**Bak1 (Bcl-2 homologous antagonist/killer) in Mus musculus**

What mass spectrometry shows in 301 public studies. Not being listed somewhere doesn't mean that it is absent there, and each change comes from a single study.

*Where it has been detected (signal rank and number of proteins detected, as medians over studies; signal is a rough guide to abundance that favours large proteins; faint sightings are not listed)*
Hoxb8-derived neutrophils  #560 of 3900 (1 study)
intestinal villus  #330 of 1000 (1 study)
hematopoietic progenitor cells  #920 of 6600 (1 study)
ileum  #910 of 6100 (1 study)
blood myeloid cells  #930 of 6000 (1 study)
spinal cord stem cell cultures  #1100 of 7700 (1 study)
small intestine epithelium  #830 of 4200 (2 studies, 820 to 830)
J774A.1 cells (Mus musculus with Mycobacterium smegmatis)  #270 of 430 (1 study)
hepatoma cells  #1200 of 8600 (1 study)
spinal cord macrophages  #1200 of 8400 (1 study)
liver-recruited macrophages  #890 of 4600 (1 study)
pancreatic cancer organoids  #960 of 5100 (1 study)
Hoxb8 progenitor cells  #950 of 4800 (1 study)
small intestine  #1200 of 6900 (1 study)
intestinal epithelial cells  #1200 of 7300 (1 study)
intestine  #1300 of 7800 (2 studies, 1100 to 1500)
splenic red pulp macrophages  #1200 of 6400 (1 study)
proximal colon  #1100 of 5900 (1 study)
distal colon  #1200 of 6000 (1 study)
BV-2 cells  #1400 of 8100 (1 study)
bone marrow-derived dendritic cells  #830 of 2900 (2 studies, 800 to 860)
mast cells  #1300 of 6600 (1 study)
GT1-7 cells  #960 of 3700 (1 study)
granulosa cells  #910 of 3200 (1 study)
cultured microglia  #1500 of 7000 (1 study)
intestinal smooth muscle  #560 of 960 (1 study)
peritoneal macrophages  #1500 of 6800 (1 study)
γδT17 cells  #1500 of 6100 (1 study)
MutuDC cells  #1600 of 6400 (1 study)
MEF cells  #1400 of 5100 (1 study)
thymus  #1800 of 7900 (2 studies, 1400 to 2300)
bone marrow-derived macrophages  #1500 of 5600 (10 studies, middle half 1300 to 1600)
bone marrow-derived dendritic cells (Mus musculus with Murine coronavirus)  #1100 of 2600 (1 study)
alveolar macrophages  #1400 of 4000 (1 study)
marginal zone B cells  #1500 of 4900 (1 study)
splenic marginal zone B cells  #1500 of 4900 (1 study)
calvaria  #1500 of 4600 (1 study)
leukemia stem cells  #1800 of 6100 (2 studies, 1200 to 2400)
C2C12 myotubes  #1400 of 3700 (4 studies, 870 to 2400)
J774A.1 cells  #1300 of 3200 (2 studies, 260 to 2300)
immortalized macrophages  #1600 of 4900 (1 study)
lymph node fibroblastic reticular cells  #1200 of 2800 (1 study)
Pfa1 embryonic fibroblasts  #1300 of 2800 (1 study)
forearm bone  #2000 of 6400 (1 study)
T-cell blasts  #1600 of 4100 (1 study)
colon  #1600 of 3900 (7 studies, 1200 to 4600)
C2C12 cells  #1900 of 6100 (2 studies, 1300 to 2600)
pelvis  #2000 of 6100 (1 study)
spleen  #2200 of 7000 (10 studies, middle half 1900 to 3100)
femur  #2000 of 6200 (1 study)
calvarial osteoblasts  #1800 of 4800 (1 study)
lung tumor  #1900 of 5500 (1 study)
AML cells  #2000 of 5600 (1 study)
jejunum  #1900 of 5400 (3 studies, 760 to 3000)
lung adenocarcinoma cells  #2000 of 5500 (1 study)
Pfa1 cells  #1700 of 4100 (1 study)
T cells  #2100 of 6100 (3 studies, 1700 to 3600)
N9 microglia  #2200 of 6300 (1 study)
intestinal organoids  #1900 of 4600 (3 studies, 1500 to 2100)
fibroblasts  #2200 of 6400 (2 studies, 2000 to 2500)
Hepa 1-6 cells  #2200 of 6100 (2 studies, 1600 to 2700)
KP-1 cells  #1700 of 3600 (1 study)
embryonic fibroblasts  #2000 of 5000 (21 studies, middle half 1500 to 2700)
cortical cultures  #1800 of 4200 (1 study)
bone marrow  #2500 of 7600 (2 studies, 1600 to 3400)
BMA3.1A7 cells  #2100 of 5500 (1 study)
LM3 cells  #2200 of 5800 (1 study)
lung neutrophils  #1900 of 4200 (1 study)
colon epithelium (Mus musculus with Citrobacter rodentium)  #2400 of 6300 (1 study)
cytotoxic T cells  #2400 of 6600 (5 studies, 2000 to 2500)
AML12 cells  #2200 of 5600 (2 studies, 1900 to 2600)
glomeruli  #3000 of 9700 (1 study)
pancreatic cancer cells  #2500 of 7100 (1 study)
mIMCD3 cells  #2200 of 5400 (1 study)
Hoxb8-FL cells  #1600 of 2600 (1 study)
colon epithelial cells  #2100 of 4700 (5 studies, 660 to 2600)
microglia  #2400 of 6100 (8 studies, middle half 2100 to 2600)
RAW264.7 cells  #2200 of 5100 (4 studies, 1100 to 2800)
naive CD8+ T cells  #2100 of 4700 (2 studies, 1800 to 2500)
spleen B cells  #2400 of 5900 (2 studies, 2100 to 2700)
bone marrow-derived macrophages (Mus musculus with Mycobacterium avium)  #1400 of 2100 (1 study)
superior mesenteric artery  #1600 of 2400 (1 study)
KPK cells  #1900 of 3700 (1 study)
CD4+ T cells  #2700 of 7100 (7 studies, 1300 to 3300)
subcutaneous adipose tissue  #3000 of 8700 (1 study)
visceral adipose tissue  #3000 of 8700 (1 study)
left ventricle  #2300 of 4800 (3 studies, 1900 to 3000)
gastric epithelial cells  #2200 of 4400 (1 study)
bone marrow inflammatory monocytes  #2700 of 6700 (1 study)
cardiomyocytes  #2500 of 5800 (2 studies, 1200 to 3900)
tail tendon  #1600 of 2300 (1 study)
naive CD4+ T cells  #2200 of 4500 (1 study)
cardiac outflow tract  #2700 of 6200 (1 study)
cortical cultures (Mus musculus with Human alphaherpesvirus 1)  #2200 of 4100 (1 study)
peritoneal exudate cells  #2300 of 4700 (1 study)
B cells  #2300 of 4700 (2 studies, 1400 to 3300)
cecum  #2200 of 4200 (1 study)
gonadal white adipocytes  #3000 of 7600 (1 study)
pancreatic epithelial cells  #2600 of 5400 (1 study)
kidney glomerulus  #3300 of 8800 (1 study)
CD8+ T cells  #2900 of 6700 (11 studies, middle half 2100 to 3400)
ovary  #3000 of 6900 (2 studies, 2700 to 3300)
glomerular endothelial cells  #2300 of 4000 (1 study)
IMG microglial cells  #3200 of 7700 (2 studies, 3000 to 3300)
right ventricle  #2500 of 4800 (2 studies, 2300 to 2800)
Ba/F3 cells  #2600 of 4900 (3 studies, 1600 to 3600)
RAW264.7 cells (Mus musculus with Streptococcus suis)  #2000 of 2800 (1 study)
heart  #2600 of 4900 (9 studies, middle half 2300 to 3300)
bone marrow monocytes  #2400 of 4100 (1 study)
brown adipose tissue  #2900 of 6000 (5 studies, 2100 to 3000)
astrocytes  #3100 of 6800 (2 studies, 2400 to 3700)
CLU177 cells  #2400 of 4100 (1 study)
iKras PDAC cells  #2700 of 5100 (1 study)
large intestine  #3200 of 7300 (1 study)
aorta  #2500 of 4600 (2 studies, 2200 to 2800)
Neuro-2a cells  #3200 of 7200 (2 studies, 3100 to 3300)
bone marrow pro/pre-B cells  #2500 of 4200 (1 study)
adipose tissue  #3100 of 6500 (1 study)
primary myoblasts  #2500 of 4100 (1 study)
preosteoclasts  #2900 of 5600 (1 study)
thoracic aorta  #3500 of 7900 (1 study)
liver sinusoidal endothelial cells  #3100 of 6500 (1 study)
primary hepatocytes  #2800 of 4900 (2 studies, 2500 to 3100)
skeletal muscle  #3000 of 5600 (2 studies, 2900 to 3000)
osteoclasts  #2300 of 3400 (1 study)
sciatic nerve  #2900 of 5200 (2 studies, 2200 to 3600)
bEnd.3 cells  #2900 of 5300 (2 studies, 2100 to 3700)
peritoneal mast cells  #2800 of 4700 (1 study)
podocytes  #3500 of 7400 (1 study)
subcutaneous white adipose tissue  #3400 of 6900 (2 studies, 3000 to 3800)
bone marrow neutrophils  #2600 of 4100 (2 studies, 2400 to 2900)
brain endothelial cells  #3300 of 6400 (2 studies, 2700 to 3900)
liver  #3400 of 6400 (24 studies, middle half 2700 to 4000)
NIH-3T3 cells  #2900 of 4900 (5 studies, 2400 to 3700)
epididymal white adipose tissue  #3400 of 6700 (2 studies, 3100 to 3800)
colon (Mus musculus with Citrobacter rodentium)  #2900 of 4700 (1 study)
reprogrammed hepatocytes  #2600 of 3800 (1 study)
activated CD4+ T cells  #2800 of 4400 (1 study)
Th2 cells  #3600 of 7100 (1 study)
cortex  #3500 of 6700 (1 study)
embryonic stem cells  #3200 of 5500 (14 studies, middle half 2700 to 3700)
hippocampal neurons  #3800 of 7300 (2 studies, 3100 to 4400)
primary neurons  #4200 of 9200 (1 study)
paw skin  #3700 of 6900 (2 studies, 3300 to 4000)
immortalized bone marrow-derived macrophages  #3300 of 5700 (2 studies, 3200 to 3400)
kidney tubules  #3400 of 6100 (2 studies, 2700 to 4200)
pericytes  #3100 of 5000 (1 study)
cortical astrocytes  #3600 of 6500 (1 study)
kidney  #3500 of 6000 (9 studies, middle half 2600 to 3500)
hepatocytes  #3700 of 6600 (3 studies, 1300 to 4200)
tenocytes  #3600 of 6200 (1 study)
stomach  #4200 of 7700 (3 studies, 2600 to 4900)
lung  #4000 of 6600 (11 studies, middle half 2000 to 4200)
NSC-34 cells  #4000 of 6300 (1 study)
somites  #4500 of 7500 (1 study)
anterior presomitic mesoderm  #4700 of 7500 (1 study)
B16-F10 cells  #4600 of 7400 (1 study)
posterior presomitic mesoderm  #4600 of 7400 (1 study)
ML-1 cells  #4600 of 7000 (1 study)
cortical neurons  #4700 of 6900 (1 study)
blood progenitor cells  #5400 of 8300 (1 study)
testis  #5800 of 8400 (3 studies, 4400 to 6200)

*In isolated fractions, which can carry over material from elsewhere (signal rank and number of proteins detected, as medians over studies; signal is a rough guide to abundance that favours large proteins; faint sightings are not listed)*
bone marrow, membranes  #680 of 8500 (1 study)
hepatic stellate cells, membranes  #700 of 3900 (1 study)
brain microvessels, microvascular fragments  #1100 of 9100 (1 study)
spleen, integral membranes  #570 of 2200 (1 study)
small intestinal epithelial cells, membranes  #980 of 6400 (1 study)
C2C12 cells, nucleus  #960 of 5800 (1 study)
heart, mitochondria  #720 of 3000 (1 study)
GT1-7 cells, light organelle pellet  #940 of 3500 (1 study)
GT1-7 cells, mitochondria  #1000 of 3400 (1 study)
mesothelial cells, membranes  #1300 of 6000 (1 study)
brown adipose tissue, mitochondria  #1200 of 4300 (1 study)
embryonic stem cells, nucleus  #1800 of 6700 (1 study)

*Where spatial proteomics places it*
mitochondrion  liver, E14TG2a cells

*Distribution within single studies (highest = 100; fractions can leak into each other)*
BV-2 cells 100, cultured microglia 100, microglia 29
bone marrow 100, spleen 71, large intestine 46, stomach 29, down to brain 15
fractions of 4T1 cells: motile vesicles 100, blebbisomes 60, 2800 g pellet 21, large extracellular vesicles 9, down to small extracellular vesicles 1

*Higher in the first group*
quizartinib (24 h) vs untreated — mouse Ba/F3 cells expressing FLT3-ITD with the insertion in the juxtamembrane domain — 2-fold (n=4)
Emc3 knockout vs floxed control — brown adipose tissue of mice — 1.6-fold (n=3)
sorafenib vs DMSO — C2C12 mouse myotubes — 1.7-fold (n=3)
CYLD-deficient vs wild-type, day 3 of reprogramming — mouse embryonic fibroblasts and early iPSC colonies during reprogramming with Yamanaka factors — 2.5-fold (n=3)
serum/LIF steady state vs 2iL ground state — mouse E14Tg2a embryonic stem cells — 1.6-fold (n=3)
heterozygous Chchd10 mutant knock-in vs wild type — heart tissue of mice — 1.3-fold (n=4)
Barth syndrome model vs wild type, both given solvent — heart tissue of mice — 3.8-fold (n=3)
day 4 neutrophils vs day 0 progenitors, control cells — neutrophils differentiated from mouse Hoxb8 cells for 4 days vs mouse Hoxb8 cell-derived progenitors, before differentiation — 2.2-fold (n=3)
4-OHT-induced Cdk8 deletion (Cdk8/19 knockout) vs ethanol vehicle — small intestinal organoids from VillinCreER T2 Cdk8 flox/flox Cdk19 knockout mice — 1.6-fold (n=3)
NPLC0393 vs no NPLC0393, both with CCl4 — liver of male C57BL/6 mice — 1.4-fold (n=3)
hepatocyte Tsc1 knockout with RagA GTP vs wild type — livers of adult female mice after 24 h fasting — 1.7-fold (n=4)
liver-specific Lonp1 knockout vs wild type — liver of mice — 2.6-fold (n=3)
bleomycin-induced fibrosis at day 28 vs healthy day 0 — lung tissue of mice — 1.6-fold (n=4)
bleomycin vs saline, in Vcan heterozygous mice — lung tissue of mice — 3-fold (n=3)
32 °C vs 37 °C, both in 350 mOsm/l medium — quiescent primary lung fibroblasts from mice, grown to confluence in culture — 1.4-fold (n=2)
cerulein-induced acute pancreatitis vs sham — pancreas of mice — 2.1-fold (n=6)
ERK inhibitor (24 h) vs DMSO — primary myoblasts isolated from mouse gastrocnemius muscle and expanded in culture — 1.5-fold (n=3)
fluvastatin pre-treatment vs none, both LPS + IL-4 in cholesterol-free medium — splenic B cells from adult C57BL/6J mice — 1.7-fold (n=4)

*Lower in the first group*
4 weeks vs 1 week of age — brain of C57BL/6J mice — 1.8-fold (n=9)
CD3/CD28 stimulation for 48 h vs not stimulated, Foxk1 knockout — CD8+ T cells from wild-type mice — 1.8-fold (n=4)
Usp30 knockout vs wild type, IL-2 maintained — in vitro activated cytotoxic T lymphocytes from mouse, maintained in IL-2 — 2-fold (n=4)
Usp30 knockout vs wild type, both restimulated with anti-CD3 for 4.5 h — in vitro activated cytotoxic T lymphocytes from mouse, maintained in IL-2 — 2-fold (n=4)
Usp30 knockout vs wild type, both restimulated with anti-CD3 for 4.5 h plus cycloheximide — in vitro activated cytotoxic T lymphocytes from mouse, maintained in IL-2 — 2.2-fold (n=4)
24 h of epiblast-like cell induction vs untreated — mouse embryonic stem cells (E14TG2a) differentiated towards epiblast-like cells — 1.9-fold (n=4)
48 h of epiblast-like cell induction vs untreated — mouse embryonic stem cells (E14TG2a) differentiated towards epiblast-like cells — 1.6-fold (n=4)
LPS (6 h) vs untreated — immortalized mouse macrophages (wild type) — 1.5-fold (n=3)
14-week-old vs 4-week-old females — sciatic nerve of C57BL/6J mice — 2.1-fold (n=3)

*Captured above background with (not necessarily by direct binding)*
MCL-1-Flag anti-FLAG pull-down vs GFP control pull-down — anti-FLAG immunoprecipitates of liver mitochondria from Mcl1-conditional mice — 45-fold (n=2)

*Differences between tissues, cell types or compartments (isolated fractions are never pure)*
MoVes vs small EVs — extracellular vesicles from mouse 4T1 breast cancer cells — 220-fold higher (n=3)
MoVes vs large EVs — extracellular vesicles from mouse 4T1 breast cancer cells — 9.8-fold higher (n=3)
brain capillary fraction vs whole brain lysate — Mus musculus — 9-fold higher (n=4)
isolated brain endothelial cells vs full brain tissue — Mus musculus — quantified only in Brain endothelial cells (n=4)
GFP-positive vs reporter-negative cells — FACS-sorted cells from mouse embryonic stem cell-derived gastruloids — 1.5-fold higher (n=3)
crypt region (Paneth cell-enriched) vs villi — laser-capture microdissected regions of mouse small intestine — 2.8-fold lower (n=3)
pDC vs cDC2 — Mus musculus — 1.7-fold lower (n=4)
epithelial cell-enriched fraction vs whole jejunum tissue — Mus musculus — 2.1-fold higher (n=9)
TIS vs parental cell lysate — Mus musculus T-cell blasts — 7.2-fold lower (n=3)
TIS vs parental cell lysate — Mus musculus T-cell blasts — 6.7-fold lower (n=3)
exosomes vs parental cell lysate — Mus musculus T-cell blasts — quantified only in CD8 T cells (n=3)
thymus vs spleen — Mus musculus — 2.6-fold lower (n=3)

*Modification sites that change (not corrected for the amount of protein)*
S19 phosphorylation (O08734): JAK2 V617F vs wild-type JAK2, both untreated — mouse Ba/F3 pro-B cells expressing JAK2 — quantified only in V617F untreated (n=4)
S19 phosphorylation (O08734): EPO vs untreated, wild-type JAK2 — mouse Ba/F3 pro-B cells expressing JAK2 — quantified only in WT EPO (n=4)